Clostridioides difficile rplW Large ribosomal subunit protein uL23

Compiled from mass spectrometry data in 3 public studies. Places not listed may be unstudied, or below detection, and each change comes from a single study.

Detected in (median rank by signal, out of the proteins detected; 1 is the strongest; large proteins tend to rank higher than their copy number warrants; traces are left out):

* cultured cells [#83 of 1600 (3 studies, 36 to 130)]
* cultured cells (Clostridioides difficile with Agathobacter rectalis) [#140 of 1700 (1 study)]

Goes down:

* Clostridioides difficile 630 grown anaerobically in mGAM medium; co-culture with Agathobacter rectalis vs mono-culture: 1.5-fold (n=4)